Title: Mus musculus Phlda3 Pleckstrin homology-like domain family A member 3 [Q9WV95]

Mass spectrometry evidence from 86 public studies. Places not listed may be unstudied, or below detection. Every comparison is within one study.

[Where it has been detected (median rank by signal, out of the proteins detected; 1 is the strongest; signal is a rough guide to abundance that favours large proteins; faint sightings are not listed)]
  spinal cord stem cell cultures  no. 1500 of 7700 (1 study)
  ventral tegmental area  no. 720 of 1700 (1 study)
  visceral adipose tissue  no. 1600 of 6300 (2 studies, 1400 to 1800)
  cortical astrocytes  no. 1800 of 6500 (1 study)
  subcutaneous adipose tissue  no. 1700 of 6200 (2 studies, 1200 to 2300)
  tenocytes  no. 2000 of 6200 (1 study)
  quadriceps muscle  no. 1800 of 4000 (3 studies, 1200 to 2500)
  skin fibroblasts  no. 2100 of 5400 (1 study)
  muscle  no. 1700 of 3500 (1 study)
  adipose tissue  no. 2400 of 6500 (1 study)
  glomerulus  no. 2400 of 6300 (1 study)
  sciatic nerve  no. 2500 of 6400 (5 studies, 1600 to 3000)
  peripheral nerve  no. 1700 of 2900 (1 study)
  epididymal white adipose tissue  no. 2500 of 4800 (5 studies, 1000 to 3500)
  gonadal adipose tissue  no. 2900 of 6400 (1 study)
  dorsal root ganglion  no. 3300 of 7900 (3 studies, 2400 to 4000)
  brown adipose tissue  no. 2800 of 5300 (5 studies, 2700 to 2900)
  embryonic fibroblasts  no. 3100 of 6700 (9 studies, middle half 2300 to 3400)
  skeletal muscle  no. 2700 of 4600 (3 studies, 1900 to 3300)
  NIH-3T3 cells  no. 3000 of 5800 (2 studies, 2900 to 3100)
  primary neurons  no. 3800 of 9200 (1 study)
  Hepa 1-6 cells  no. 3600 of 7800 (1 study)
  C2C12 cells  no. 3500 of 7200 (1 study)
  soleus muscle  no. 3000 of 5000 (2 studies, 2600 to 3300)
  fibroblasts  no. 3700 of 7900 (1 study)
  T-cell blasts  no. 2800 of 4100 (1 study)
  posterior presomitic mesoderm  no. 3900 of 7800 (1 study)
  lung  no. 4100 of 8200 (6 studies, 2700 to 4600)
  anterior presomitic mesoderm  no. 4200 of 7800 (1 study)
  subcutaneous white adipose tissue  no. 3700 of 6100 (3 studies, 1300 to 4800)
  thalamus  no. 4500 of 8800 (1 study)
  hippocampus  no. 3700 of 5500 (2 studies, 2800 to 4500)
  somites  no. 4400 of 7800 (1 study)
  thoracic aorta  no. 4500 of 7900 (1 study)
  lung fibroblasts  no. 4400 of 7100 (1 study)
  B16-F10 cells  no. 4500 of 7400 (1 study)
  N9 microglia  no. 4200 of 6300 (1 study)
  podocytes  no. 4700 of 7400 (1 study)
  striatum  no. 4900 of 7800 (3 studies, 3700 to 5500)
  gonadal white adipocytes  no. 4900 of 7600 (1 study)
  BV-2 cells  no. 5400 of 8100 (1 study)
  brain  no. 5400 of 8100 (4 studies, 2200 to 6200)
  glomeruli  no. 6200 of 9700 (1 study)

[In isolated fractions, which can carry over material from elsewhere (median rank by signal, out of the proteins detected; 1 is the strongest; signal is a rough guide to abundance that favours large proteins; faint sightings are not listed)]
  dermal microvascular endothelial cells, extracellular vesicles  no. 820 of 3300 (1 study)

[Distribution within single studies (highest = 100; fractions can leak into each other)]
  paw skin 100, sciatic nerve 83, dorsal root ganglion 40, dorsal spinal cord 31
  tectum 100, striatum 73, septum 68, frontal cortex 43, down to hippocampus 38

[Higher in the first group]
  LPS plus dexamethasone vs LPS alone (24 h) — bone marrow-derived macrophages differentiated in vitro with M-CSF from C57BL/6J mice — 2.4× (n=4)
  4 weeks vs 1 week of age — brain of C57BL/6J mice — 2.5× (n=9)
  CD3/CD28 activation for 24 h vs non-stimulated, empty vector — primary CD4+ T cells from mice transduced with an empty vector — 3× (n=4)
  CD3/CD28 activation for 48 h vs non-stimulated, empty vector — primary CD4+ T cells from mice transduced with an empty vector — 3.1× (n=4)
  Usp30 knockout vs wild type, IL-2 maintained — in vitro activated cytotoxic T lymphocytes from mouse, maintained in IL-2 — 2.1× (n=4)
  Usp30 knockout vs wild type, both restimulated with anti-CD3 for 4.5 h — in vitro activated cytotoxic T lymphocytes from mouse, maintained in IL-2 — 1.9× (n=4)
  Lrrc58 siRNA A vs scramble siRNA — primary hepatocytes isolated from mouse liver, cultured — 2.2× (n=5)
  Lrrc58 siRNA B vs scramble siRNA — primary hepatocytes isolated from mouse liver, cultured — 1.6× (n=5)
  high-fat diet-induced obesity vs chow-fed control — inguinal white adipose tissue of adult male C57BL/6J mice — 1.7× (n=5)
  CCl4 vs olive oil control — liver of male C57BL/6 mice — 2.1× (n=3)
  GCN2iB vs DMSO, in low arginine medium — mouse MBEC4 brain microvascular endothelial cells — 1.6× (n=3)
  cycloheximide vs control — mouse NIH/3T3 fibroblasts — 2.3× (n=4)
  cerulein-induced acute pancreatitis vs sham — pancreas of mice — 3.7× (n=6)
  Pkp2 conditional knockout vs control — right ventricle of mice — 1.5× (n=5)

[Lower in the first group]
  late G1 (high phospho-Rb) vs G0/early G1 (low phospho-Rb) — activated OT-1 CD8 T cells expanded in culture from mouse lymph nodes, fixed and sorted by cell cycle phase — 1.7× (n=3)
  day 3 vs day 0 of reprogramming, wild-type — mouse embryonic fibroblasts and early iPSC colonies during reprogramming with Yamanaka factors — 1.6× (n=3)
  200 nM halofuginone (5 h) vs untreated, in eIF2α A/A cells — mouse embryonic fibroblasts with non-phosphorylatable eIF2α (S51A, A/A) — 1.7× (n=2)
  medium from Atg7 knockout adipocytes vs medium from wild type adipocytes, both on high-fat diet — medium conditioned for 24 h by gonadal white adipose tissue adipocytes from high-fat-diet-fed mice — 3.6× (n=4)
  6-AN/Cys@ZIF-8 (24 h) vs untreated — mouse Hepa1-6 hepatoma cells — 2.1× (n=4)
  NPLC0393 vs no NPLC0393, both with CCl4 — liver of male C57BL/6 mice — 1.8× (n=3)
  32 °C vs 37 °C, both in 350 mOsm/l medium — quiescent primary lung fibroblasts from mice, grown to confluence in culture — 1.7× (n=2)
  day 3 vs day 1 after plating, Erk1 R84H — NIH3T3 mouse fibroblast stable clones expressing human Erk1 — 2.1× (n=3)
  high-fat diet vs control diet — visceral white adipose tissue of adult male C57BL/6 mice — 1.6× (n=6)

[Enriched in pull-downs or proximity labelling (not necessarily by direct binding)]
  FAM134B1/FAM134B2 complex pull-down vs uninduced control — BiCAP GFP-trap pull-downs of FAM134B1-Venus fragment complexes from C2C12 myotubes — 2.8× (n=4)

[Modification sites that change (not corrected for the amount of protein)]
  S117 phosphorylation (Q9WV95): day 3 vs day 1 after plating, Erk1 R84H — mouse NIH3T3 cell clones stably expressing human Erk1 — 13× lower (n=3)
  S117 phosphorylation (Q9WV95): day 3 vs day 1 after plating, Erk1 R84S — mouse NIH3T3 cell clones stably expressing human Erk1 — 4.1× lower (n=3)
  S117 phosphorylation (Q9WV95): BVD-523 vs no inhibitor, Erk1 R84S, day 3 — mouse NIH3T3 cell clones stably expressing human Erk1 — 6.4× lower (n=3)
  S117 phosphorylation (Q9WV95): Fgfr2 lacking exon 18 overexpression vs GFP — mouse NMuMG mammary epithelial cells stably expressing the indicated construct — 1.8× lower (n=4)